Title: LAMB2 (Laminin subunit beta-2), Sus scrofa

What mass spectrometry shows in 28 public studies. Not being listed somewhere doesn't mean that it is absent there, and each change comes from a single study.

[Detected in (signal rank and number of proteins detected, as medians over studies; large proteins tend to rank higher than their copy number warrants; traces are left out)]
* small intestine submucosa  no. 61 of 1300 (1 study)
* endometrium  no. 200 of 5100 (1 study)
* heart  no. 100 of 1400 (1 study)
* artery  no. 130 of 2100 (1 study)
* lung lower lobe  no. 170 of 3200 (1 study)
* lung upper lobe  no. 180 of 2900 (1 study)
* blood plasma  no. 110 of 1000 (1 study)
* heart left ventricle  no. 170 of 1300 (1 study)
* vocal fold  no. 190 of 1600 (1 study)
* anterior pituitary cells  no. 450 of 6400 (1 study)
* heart  no. 270 of 2400 (1 study)
* left ventricle  no. 440 of 5000 (1 study)
* granulosa cells  no. 420 of 3700 (2 studies, 220 to 620)
* lung  no. 370 of 2800 (2 studies, 310 to 420)
* breast  no. 330 of 2200 (1 study)
* left atrium  no. 540 of 5200 (1 study)
* right ventricle  no. 530 of 5000 (1 study)
* right atrium  no. 550 of 5200 (1 study)
* lung  no. 510 of 4200 (2 studies, 220 to 800)
* longissimus dorsi muscle  no. 690 of 5100 (1 study)
* skeletal muscle  no. 620 of 3000 (1 study)
* fermented sausage (Sus scrofa with Lactococcus lactis)  no. 550 of 1900 (1 study)
* glomerulus  no. 600 of 1400 (1 study)
* kidney  no. 1000 of 3300 (1 study)
* caudate nucleus  no. 1300 of 5100 (1 study)
* pancreas  no. 1900 of 6500 (2 studies, 940 to 2800)
* liver  no. 3100 of 5600 (1 study)

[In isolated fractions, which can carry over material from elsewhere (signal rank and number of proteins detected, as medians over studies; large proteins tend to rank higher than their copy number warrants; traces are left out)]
* heart, extracellular matrix  no. 32 of 530 (1 study)
* breast, decellularized extracellular matrix  no. 69 of 1300 (1 study)
* stomach, decellularized extracellular matrix  no. 68 of 310 (1 study)
* stomach, extracellular matrix  no. 100 of 560 (1 study)
* small intestine, decellularized extracellular matrix  no. 140 of 730 (1 study)
* artery, decellularized extracellular matrix  no. 310 of 2400 (1 study)

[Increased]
* 240 days vs 60 days of age [backfat of Ningxiang barrow pigs]: 1.4-fold (n=3)
* 360 days vs 60 days of age [backfat of Ningxiang barrow pigs]: 1.8-fold (n=3)

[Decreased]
* endpoint after lavage and harmful ventilation vs before injury [lung biopsies of anaesthetised Yorkshire pigs]: 4-fold (n=2)